Zdbf2 Zinc finger, DBF-type-containing 2 in Rattus norvegicus

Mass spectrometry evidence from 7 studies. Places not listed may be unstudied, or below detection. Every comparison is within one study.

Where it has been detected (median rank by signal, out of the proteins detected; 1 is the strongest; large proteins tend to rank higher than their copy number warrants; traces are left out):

PC12 cells	no. 1800 of 3700 (2 studies, 1600 to 1900)
neurointermediate lobe of pituitary	no. 2700 of 7400 (2 studies, 2500 to 2800)
heart primordium	no. 3300 of 7200 (1 study)
cultured neuronal cells	no. 3300 of 6300 (1 study)
primitive heart tube	no. 4300 of 7100 (1 study)

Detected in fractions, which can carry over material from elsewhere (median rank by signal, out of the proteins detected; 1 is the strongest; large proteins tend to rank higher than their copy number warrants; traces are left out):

primary hepatocytes, culture medium	no. 76 of 720 (1 study)